Title: SR protein kinase, isoform E (SRPK), Drosophila melanogaster

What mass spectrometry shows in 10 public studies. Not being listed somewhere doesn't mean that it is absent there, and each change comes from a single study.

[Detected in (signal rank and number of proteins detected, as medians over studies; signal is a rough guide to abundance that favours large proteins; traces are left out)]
  testis: no. 1400 of 5700 (1 study)
  larva: no. 2000 of 5000 (1 study)
  S2R+ cells: no. 2200 of 4200 (1 study)
  head: no. 2700 of 5800 (2 studies, 2300 to 3000)
  prepupa: no. 4000 of 6900 (1 study)

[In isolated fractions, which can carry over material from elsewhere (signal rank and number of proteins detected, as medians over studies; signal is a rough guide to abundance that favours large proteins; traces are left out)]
  embryo, nucleus: no. 630 of 3600 (1 study)
  L2-4 cells, final pellet: no. 930 of 3300 (1 study)

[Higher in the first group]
  Drosophila S2R+ cells; Fl(2)d knockdown vs lacZ control knockdown: 2.1-fold (n=4)

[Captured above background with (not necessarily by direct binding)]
  NeutrAvidin pull-downs of biotinylated proteins from fat body of Drosophila melanogaster larvae 6 h after wing imaginal disc ablation; cytosolic V5-TurboID vs lacZ without TurboID: quantified only in cytosolic V5-TurboID (n=3)
  NeutrAvidin pull-downs of biotinylated proteins from fat body of non-ablated Drosophila melanogaster larvae, sampled at the 0 h time point; cytosolic V5-TurboID vs lacZ without TurboID: 20-fold (n=3)
  anti-GFP pull-downs from ovaries of transgenic Drosophila melanogaster flies; Vasa-GFP pull-down vs GFP alone: quantified only in Vasa (n=3)

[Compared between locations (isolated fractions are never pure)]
  Drosophila melanogaster; jump muscle vs flight muscle: 2.1-fold lower (n=2)